SWI3A (SWI/SNF complex subunit SWI3A) in Arabidopsis thaliana

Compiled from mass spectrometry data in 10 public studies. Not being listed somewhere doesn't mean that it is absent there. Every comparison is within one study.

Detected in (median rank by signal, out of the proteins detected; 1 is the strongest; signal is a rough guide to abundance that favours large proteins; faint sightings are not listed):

root: rank 3900 of 7800 (2 studies, 3700 to 4000)
whole plant: rank 5800 of 10000 (1 study)
seed: rank 5200 of 7800 (1 study)

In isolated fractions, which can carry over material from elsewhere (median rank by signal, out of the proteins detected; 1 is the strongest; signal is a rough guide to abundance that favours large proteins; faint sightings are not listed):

leaf nuclei, nuclear extract: rank 260 of 1600 (1 study)
inflorescence, nuclei-enriched extract: rank 830 of 3200 (1 study)

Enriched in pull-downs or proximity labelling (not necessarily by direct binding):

TRB1-GFP pull-down vs EDS1-GFP background control, in anti-GFP pull-downs from nuclei-enriched extracts of leaves of transgenic Arabidopsis thaliana plants: 3× (n=3)
TRB3-GFP pull-down vs EDS1-GFP background control, in anti-GFP pull-downs from nuclei-enriched extracts of leaves of transgenic Arabidopsis thaliana plants: 2.5× (n=3)
SWP73B-YFP pull-down vs YFP-only control, in anti-GFP pull-downs from three-week-old Arabidopsis thaliana plants: 760× (n=6)
BSH-YFP pull-down vs YFP-only control, in anti-GFP pull-downs from three-week-old Arabidopsis thaliana plants: 6500× (n=4)
histone H2B-TurboID pull-down vs nuclear TurboID-YFP control, in biotin-labelled streptavidin pull-downs from transgenic Arabidopsis thaliana seedlings expressing nuclear TurboID-YFP: 3× (n=3)
AP1 pull-down vs YFP alone, in GFP-trap pull-downs from nuclei of Arabidopsis thaliana shoot tissue: 5.3× (n=3)
CHR4 pull-down vs YFP alone, in GFP-trap pull-downs from nuclei of Arabidopsis thaliana shoot tissue: 6.4× (n=3)